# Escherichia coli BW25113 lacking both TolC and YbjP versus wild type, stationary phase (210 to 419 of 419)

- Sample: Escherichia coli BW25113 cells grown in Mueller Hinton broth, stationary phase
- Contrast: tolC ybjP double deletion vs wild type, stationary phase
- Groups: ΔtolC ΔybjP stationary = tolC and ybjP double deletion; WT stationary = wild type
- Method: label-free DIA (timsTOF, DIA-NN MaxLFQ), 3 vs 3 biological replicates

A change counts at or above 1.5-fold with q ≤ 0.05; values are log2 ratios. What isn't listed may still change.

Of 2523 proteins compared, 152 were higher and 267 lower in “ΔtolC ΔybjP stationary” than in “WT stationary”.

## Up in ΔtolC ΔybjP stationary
- rpsU, Small ribosomal subunit protein bS21	+0.8, 3/3 agree, q=0.007
- yhbW, Luciferase-like monooxygenase	+0.8, 3/3 agree, q=0.0001
- upp, Uracil phosphoribosyltransferase	+0.8, 3/3 agree, q=1e-05
- aroM, Protein AroM	+0.8, 3/3 agree, q=0.002
- qseC, Sensor protein QseC	+0.8, 3/3 agree, q=0.009
- rpsL, Small ribosomal subunit protein uS12	+0.8, 3/3 agree, q=4e-05
- artI, Putative ABC transporter arginine-binding protein 2	+0.8, 3/3 agree, q=9e-05
- yihI, Der GTPase-activating protein YihI	+0.8, 3/3 agree, q=0.0004
- rsmF, Ribosomal RNA small subunit methyltransferase F	+0.8, 3/3 agree, q=0.002
- exuT, Hexuronate transporter	+0.8, 3/3 agree, q=0.009
- fadD, Long-chain-fatty-acid--CoA ligase	+0.8, 3/3 agree, q=3e-05
- patD, Gamma-aminobutyraldehyde dehydrogenase	+0.8, 3/3 agree, q=0.0006
- gabT, 4-aminobutyrate aminotransferase GabT	+0.8, 3/3 agree, q=1e-05
- ddpA, Probable D,D-dipeptide-binding periplasmic protein DdpA	+0.8, 3/3 agree, q=0.0005
- ydcL, Uncharacterized lipoprotein YdcL	+0.8, 3/3 agree, q=2e-05
- queE, 7-carboxy-7-deazaguanine synthase	+0.8, 3/3 agree, q=8e-05
- alaA, Glutamate-pyruvate aminotransferase AlaA	+0.7, 3/3 agree, q=0.0002
- uspA, Universal stress protein A	+0.7, 3/3 agree, q=0.02
- sodA, Superoxide dismutase [Mn]	+0.7, 3/3 agree, q=2e-05
- exbB, Biopolymer transport protein ExbB	+0.7, 3/3 agree, q=0.0002
- grxB, Glutaredoxin 2	+0.7, 3/3 agree, q=2e-05
- ttdA, L(+)-tartrate dehydratase subunit alpha	+0.7, 3/3 agree, q=0.0008
- ybhB, UPF0098 protein YbhB	+0.7, 3/3 agree, q=0.0002
- fumC, Fumarate hydratase class II	+0.7, 3/3 agree, q=0.0001
- lsrC, Autoinducer 2 import system permease protein LsrC	+0.7, 3/3 agree, q=0.007
- marR, Multiple antibiotic resistance protein MarR	+0.7, 3/3 agree, q=0.002
- ydeN, Uncharacterized sulfatase YdeN	+0.7, 3/3 agree, q=0.001
- bsmA, Lipoprotein BsmA	+0.7, 3/3 agree, q=0.007
- ynhG, Probable L,D-transpeptidase YnhG	+0.7, 3/3 agree, q=1e-05
- gcvR, Glycine cleavage system transcriptional repressor	+0.7, 3/3 agree, q=0.002
- gabD, Succinate-semialdehyde dehydrogenase [NADP(+)] GabD	+0.7, 3/3 agree, q=5e-05
- lsrA, Autoinducer 2 import ATP-binding protein LsrA	+0.7, 3/3 agree, q=0.0006
- trxB, Thioredoxin reductase	+0.7, 3/3 agree, q=0.0008
- artM, Arginine ABC transporter permease protein ArtM	+0.7, 3/3 agree, q=0.01
- yieH, 6-phosphogluconate phosphatase	+0.7, 3/3 agree, q=0.02
- ampE, Protein AmpE	+0.7, 3/3 agree, q=0.0008
- ugpB, sn-glycerol-3-phosphate-binding periplasmic protein UgpB	+0.7, 3/3 agree, q=0.0004
- glpD, Aerobic glycerol-3-phosphate dehydrogenase	+0.7, 3/3 agree, q=0.0004
- mdtA, Multidrug resistance protein MdtA	+0.7, 3/3 agree, q=0.0005
- mdoB, Phosphoglycerol transferase I	+0.7, 3/3 agree, q=0.0004
- guaC, GMP reductase	+0.7, 3/3 agree, q=8e-05
- atpH, ATP synthase subunit delta	+0.7, 3/3 agree, q=0.0001
- psuG, Pseudouridine-5'-phosphate glycosidase	+0.7, 3/3 agree, q=0.0003
- ubiC, Chorismate pyruvate-lyase	+0.7, 3/3 agree, q=0.001
- rpsK, Small ribosomal subunit protein uS11	+0.7, 3/3 agree, q=0.001
- hchA, Protein/nucleic acid deglycase 1	+0.7, 3/3 agree, q=0.0002
- nfo, Endonuclease 4	+0.6, 3/3 agree, q=0.001
- yodD, Uncharacterized protein YodD	+0.6, 3/3 agree, q=0.0002
- yghA, Uncharacterized oxidoreductase YghA	+0.6, 3/3 agree, q=4e-05
- pqqL, Probable zinc protease PqqL	+0.6, 3/3 agree, q=0.02
- lysU, Lysine--tRNA ligase, heat inducible	+0.6, 3/3 agree, q=0.0001
- add, Adenosine deaminase	+0.6, 3/3 agree, q=5e-05
- rpoS, RNA polymerase sigma factor RpoS	+0.6, 3/3 agree, q=3e-05
- purK, N5-carboxyaminoimidazole ribonucleotide synthase	+0.6, 3/3 agree, q=0.0002
- nemA, N-ethylmaleimide reductase	+0.6, 3/3 agree, q=0.0006
- atpG, ATP synthase gamma chain	+0.6, 3/3 agree, q=0.0006
- pncB, Nicotinate phosphoribosyltransferase	+0.6, 3/3 agree, q=0.04
- dsdA, D-serine dehydratase	+0.6, 3/3 agree, q=0.002
- prpD, 2-methylcitrate dehydratase	+0.6, 3/3 agree, q=0.03
- ybiV, Sugar phosphatase YbiV	+0.6, 3/3 agree, q=0.001
- katE, Catalase HPII	+0.6, 3/3 agree, q=3e-05
- lpxL, Lipid A biosynthesis lauroyltransferase	+0.6, 3/3 agree, q=0.01
- pheA, Bifunctional chorismate mutase/prephenate dehydratase	+0.6, 3/3 agree, q=0.0002
- rihC, Non-specific ribonucleoside hydrolase RihC	+0.6, 3/3 agree, q=0.003

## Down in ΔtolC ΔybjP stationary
- leuC, 3-isopropylmalate dehydratase large subunit	-1.3, 3/3 agree, q=8e-05
- hybB, Probable Ni/Fe-hydrogenase 2 b-type cytochrome subunit	-1.3, 3/3 agree, q=0.001
- hemA, Glutamyl-tRNA reductase	-1.2, 3/3 agree, q=0.002
- ybaT, Inner membrane transport protein YbaT	-1.2, 3/3 agree, q=0.0001
- hsdR, Type I restriction enzyme EcoKI endonuclease subunit	-1.2, 2/2 agree, q=0.001
- dsbB, Disulfide bond formation protein B	-1.2, 3/3 agree, q=0.005
- leuD, 3-isopropylmalate dehydratase small subunit	-1.2, 3/3 agree, q=0.0009
- gltB, Glutamate synthase [NADPH] large chain	-1.2, 3/3 agree, q=2e-06
- ilvD, Dihydroxy-acid dehydratase	-1.2, 3/3 agree, q=1e-05
- ydhV, Uncharacterized oxidoreductase YdhV	-1.2, 3/3 agree, q=0.0006
- dctR, HTH-type transcriptional regulator DctR	-1.2, 3/3 agree, q=5e-05
- fecA, Fe(3+) dicitrate transport protein FecA	-1.2, 3/3 agree, q=0.003
- tcyL, L-cystine transport system permease protein TcyL	-1.2, 3/3 agree, q=5e-05
- gltJ, Glutamate/aspartate import permease protein GltJ	-1.2, 3/3 agree, q=3e-05
- uvrY, Response regulator UvrY	-1.2, 3/3 agree, q=5e-05
- yeiG, S-formylglutathione hydrolase YeiG	-1.2, 3/3 agree, q=7e-06
- serA, D-3-phosphoglycerate dehydrogenase	-1.2, 3/3 agree, q=8e-06
- puuR, HTH-type transcriptional regulator PuuR	-1.2, 3/3 agree, q=0.0003
- yahO, Uncharacterized protein YahO	-1.1, 3/3 agree, q=3e-05
- nirB, Nitrite reductase (NADH) large subunit	-1.1, 3/3 agree, q=5e-05
- ybdL, Methionine aminotransferase	-1.1, 2/2 agree, q=0.005
- appY, HTH-type transcriptional regulator AppY	-1.1, 3/3 agree, q=0.0008
- yciT, Uncharacterized HTH-type transcriptional regulator YciT	-1.1, 3/3 agree, q=2e-05
- bcsE, Cyclic di-GMP binding protein BcsE	-1.1, 3/3 agree, q=0.002
- yobA, Protein YobA	-1.1, 3/3 agree, q=0.0007
- yibA, Protein YibA	-1.1, 3/3 agree, q=1e-05
- ade, Adenine deaminase	-1.1, 3/3 agree, q=0.0003
- yebO, Uncharacterized protein YebO	-1.1, 2/2 agree, q=0.02
- ydhQ, Protein YdhQ	-1.1, 3/3 agree, q=1e-05
- gadE, Transcriptional regulator GadE	-1.1, 3/3 agree, q=0.0006
- ilvC, Ketol-acid reductoisomerase (NADP(+))	-1.1, 3/3 agree, q=3e-06
- nlpA, Lipoprotein 28	-1.1, 3/3 agree, q=4e-05
- amiB, N-acetylmuramoyl-L-alanine amidase AmiB	-1.1, 3/3 agree, q=0.0007
- ttcA, tRNA-cytidine(32) 2-sulfurtransferase	-1.0, 3/3 agree, q=1e-05
- modA, Molybdate-binding protein ModA	-1.0, 3/3 agree, q=5e-05
- uacR, Putative uric acid sigma-54-dependent transcriptional regulator UacR	-1.0, 3/3 agree, q=8e-05
- mtfA, Mlc titration factor A	-1.0, 3/3 agree, q=4e-05
- epmC, Elongation factor P lysine hydroxylase	-1.0, 3/3 agree, q=0.0008
- glnK, Nitrogen regulatory protein GlnK	-1.0, 3/3 agree, q=0.006
- appB, Cytochrome bd-II ubiquinol oxidase subunit 2	-1.0, 3/3 agree, q=0.004
- gadX, HTH-type transcriptional regulator GadX	-1.0, 3/3 agree, q=0.0001
- dinI, DNA damage-inducible protein I	-1.0, 3/3 agree, q=0.007
- fdoI, Formate dehydrogenase, cytochrome b556(fdo) subunit	-1.0, 3/3 agree, q=0.006
- hdhA, 7alpha-hydroxysteroid dehydrogenase	-1.0, 3/3 agree, q=5e-06
- wecA, Undecaprenyl-phosphate alpha-N-acetylglucosaminyl 1-phosphate transferase	-1.0, 3/3 agree, q=0.0003
- yagU, Inner membrane protein YagU	-1.0, 3/3 agree, q=4e-05
- hisP, Histidine/lysine/arginine/ornithine transport ATP-binding protein HisP	-1.0, 3/3 agree, q=0.0002
- yebG, Uncharacterized protein YebG	-1.0, 2/2 agree, q=0.05
- purU, Formyltetrahydrofolate deformylase	-1.0, 3/3 agree, q=0.0001
- ahr, Aldehyde reductase Ahr	-1.0, 3/3 agree, q=8e-05
- yfdQ, Uncharacterized protein YfdQ	-1.0, 3/3 agree, q=0.002
- raiA, Ribosome-associated inhibitor A	-1.0, 3/3 agree, q=2e-05
- hyaF, Hydrogenase-1 operon protein HyaF	-1.0, 3/3 agree, q=0.02
- yciZ, UPF0509 protein YciZ	-1.0, 3/3 agree, q=0.007
- glpT, Glycerol-3-phosphate transporter	-0.9, 3/3 agree, q=0.004
- hyaB, Hydrogenase-1 large chain	-0.9, 3/3 agree, q=4e-06
- ilvA, L-threonine dehydratase biosynthetic IlvA	-0.9, 3/3 agree, q=0.0001
- gatC, PTS system galactitol-specific EIIC component	-0.9, 3/3 agree, q=5e-06
- adiC, Arginine/agmatine antiporter	-0.9, 3/3 agree, q=0.01
- rpsT, Small ribosomal subunit protein bS20	-0.9, 3/3 agree, q=0.005
- hyaA, Hydrogenase-1 small chain	-0.9, 3/3 agree, q=9e-06
- nanT, Sialic acid transporter NanT	-0.9, 3/3 agree, q=0.02
- yajD, Putative HNH nuclease YajD	-0.9, 3/3 agree, q=0.0006
- ilvB, Acetolactate synthase isozyme 1 large subunit	-0.9, 3/3 agree, q=8e-06
- lipA, Lipoyl synthase	-0.9, 3/3 agree, q=3e-05
- flu, Antigen 43	-0.9, 3/3 agree, q=3e-05
- yghB, Inner membrane protein YghB	-0.9, 3/3 agree, q=0.003
- ydcY, Uncharacterized protein YdcY	-0.9, 3/3 agree, q=0.002
- rseB, Sigma-E factor regulatory protein RseB	-0.9, 3/3 agree, q=2e-05
- ratA, Ribosome association toxin RatA	-0.9, 3/3 agree, q=0.002
- tcyN, L-cystine transport system ATP-binding protein TcyN	-0.9, 3/3 agree, q=5e-05
- soxR, Redox-sensitive transcriptional activator SoxR	-0.8, 3/3 agree, q=0.002
- nrdG, Anaerobic ribonucleoside-triphosphate reductase-activating protein	-0.8, 3/3 agree, q=0.03
- lrp, Leucine-responsive regulatory protein	-0.8, 3/3 agree, q=5e-05
- ycgN, UPF0260 protein YcgN	-0.8, 3/3 agree, q=0.01
- menI, 1,4-dihydroxy-2-naphthoyl-CoA hydrolase	-0.8, 3/3 agree, q=0.001
- yigA, Uncharacterized protein YigA	-0.8, 3/3 agree, q=0.0003
- glpB, Anaerobic glycerol-3-phosphate dehydrogenase subunit B	-0.8, 3/3 agree, q=0.004
- aroC, Chorismate synthase	-0.8, 3/3 agree, q=0.0001
- dcyD, D-cysteine desulfhydrase	-0.8, 3/3 agree, q=1e-05
- queG, Epoxyqueuosine reductase	-0.8, 3/3 agree, q=0.004
- tcyJ, L-cystine-binding protein TcyJ	-0.8, 3/3 agree, q=1e-05
- ribB, 3,4-dihydroxy-2-butanone 4-phosphate synthase	-0.8, 3/3 agree, q=1e-05
- cfa, Cyclopropane-fatty-acyl-phospholipid synthase	-0.8, 3/3 agree, q=5e-05
- artJ, ABC transporter arginine-binding protein 1	-0.8, 3/3 agree, q=0.0008
- sdaC, Serine transporter SdaC	-0.8, 3/3 agree, q=0.0006
- mtr, Tryptophan-specific transport protein	-0.8, 3/3 agree, q=0.0002
- hyaE, Hydrogenase-1 operon protein HyaE	-0.8, 3/3 agree, q=0.002
- yoaC, Uncharacterized protein YoaC	-0.8, 3/3 agree, q=0.001
- aroG, Phospho-2-dehydro-3-deoxyheptonate aldolase, Phe-sensitive	-0.7, 3/3 agree, q=2e-05
- metN, Methionine import ATP-binding protein MetN	-0.7, 3/3 agree, q=0.0003
- srlD, Sorbitol-6-phosphate 2-dehydrogenase	-0.7, 3/3 agree, q=0.007
- pdeC, Probable cyclic di-GMP phosphodiesterase PdeC	-0.7, 3/3 agree, q=0.006
- yneG, Uncharacterized protein YneG	-0.7, 3/3 agree, q=0.02
- trpE, Anthranilate synthase component 1	-0.7, 3/3 agree, q=0.0002
- yjhH, Probable 2-dehydro-3-deoxy-D-pentonate aldolase YjhH	-0.7, 3/3 agree, q=0.0007
- nanE, Putative N-acetylmannosamine-6-phosphate 2-epimerase	-0.7, 3/3 agree, q=5e-05
- hcr, NADH oxidoreductase HCR	-0.7, 3/3 agree, q=0.0002
- feaB, Phenylacetaldehyde dehydrogenase	-0.7, 3/3 agree, q=0.002
- pgsA, CDP-diacylglycerol--glycerol-3-phosphate 3-phosphatidyltransferase	-0.7, 3/3 agree, q=0.01
- secY, Protein translocase subunit SecY	-0.7, 3/3 agree, q=0.0001
- leuA, 2-isopropylmalate synthase	-0.7, 3/3 agree, q=5e-05
- appA, Phytase AppA	-0.7, 3/3 agree, q=4e-05
- gltL, Glutamate/aspartate import ATP-binding protein GltL	-0.7, 3/3 agree, q=0.0001
- rfbX, Putative O-antigen transporter	-0.7, 3/3 agree, q=0.05
- cvrA, K(+)/H(+) antiporter NhaP2	-0.7, 3/3 agree, q=0.02
- hcp, Hydroxylamine reductase	-0.7, 3/3 agree, q=0.0007
- allB, Allantoinase	-0.7, 3/3 agree, q=0.01
- malT, HTH-type transcriptional regulator MalT	-0.7, 3/3 agree, q=0.001
- mltC, Membrane-bound lytic murein transglycosylase C	-0.7, 3/3 agree, q=0.003
- mazG, Nucleoside triphosphate pyrophosphohydrolase	-0.7, 3/3 agree, q=0.007
- cysH, Phosphoadenosine 5'-phosphosulfate reductase	-0.7, 3/3 agree, q=9e-05
- pdeI, Probable cyclic di-GMP phosphodiesterase PdeI	-0.7, 3/3 agree, q=0.007
- yjcO, Sel1-repeat-containing protein YjcO	-0.7, 3/3 agree, q=0.04
- ynbE, Outer membrane lipoprotein YnbE	-0.6, 3/3 agree, q=0.0009
- glcF, Glycolate oxidase iron-sulfur subunit	-0.6, 3/3 agree, q=0.01
- nuoN, NADH-quinone oxidoreductase subunit N	-0.6, 3/3 agree, q=0.02
- preT, NAD-dependent dihydropyrimidine dehydrogenase subunit PreT	-0.6, 3/3 agree, q=3e-05
- fadM, Long-chain acyl-CoA thioesterase FadM	-0.6, 3/3 agree, q=0.0006
- idnO, 5-keto-D-gluconate 5-reductase	-0.6, 3/3 agree, q=0.001
- dnaQ, DNA polymerase III subunit epsilon	-0.6, 3/3 agree, q=0.009
- ybiW, Probable dehydratase YbiW	-0.6, 3/3 agree, q=0.004
- yeaY, Uncharacterized lipoprotein YeaY	-0.6, 3/3 agree, q=0.0002
- ubiJ, Ubiquinone biosynthesis accessory factor UbiJ	-0.6, 3/3 agree, q=0.0005
- miaB, tRNA-2-methylthio-N(6)-dimethylallyladenosine synthase	-0.6, 3/3 agree, q=5e-05
- fdnH, Formate dehydrogenase, nitrate-inducible, iron-sulfur subunit	-0.6, 3/3 agree, q=0.002
- cyaA, Adenylate cyclase	-0.6, 3/3 agree, q=0.002
- yhfA, Protein YhfA	-0.6, 3/3 agree, q=0.0004
- ydhJ, Uncharacterized protein YdhJ	-0.6, 3/3 agree, q=0.01
- deoR, Deoxyribose operon repressor	-0.6, 3/3 agree, q=0.003
- napA, Periplasmic nitrate reductase	-0.6, 3/3 agree, q=0.0002
- dosP, Oxygen sensor protein DosP	-0.6, 3/3 agree, q=0.01
- folM, Dihydromonapterin reductase	-0.6, 3/3 agree, q=0.0005
- metQ, D-methionine-binding lipoprotein MetQ	-0.6, 3/3 agree, q=0.0005
- glpA, Anaerobic glycerol-3-phosphate dehydrogenase subunit A	-0.6, 3/3 agree, q=0.005
- ilvI, Acetolactate synthase isozyme 3 large subunit	-0.6, 3/3 agree, q=0.006
- ysgA, Putative carboxymethylenebutenolidase	-0.6, 3/3 agree, q=0.001
- speG, Spermidine N(1)-acetyltransferase	-0.6, 3/3 agree, q=0.0008
- yhjJ, Protein YhjJ	-0.6, 3/3 agree, q=5e-05
- comR, HTH-type transcriptional repressor ComR	-0.6, 3/3 agree, q=0.02
- yheV, Uncharacterized protein YheV	-0.6, 3/3 agree, q=0.001
- dgcE, Probable diguanylate cyclase DgcE	-0.6, 3/3 agree, q=0.002
- ghxQ, Guanine/hypoxanthine permease GhxQ	-0.6, 3/3 agree, q=0.05
- oppA, Periplasmic oligopeptide-binding protein OppA	-0.6, 3/3 agree, q=4e-05
- bssR, Biofilm regulator BssR	-0.6, 3/3 agree, q=0.02
- idnD, L-idonate 5-dehydrogenase (NAD(P)(+))	-0.6, 3/3 agree, q=0.04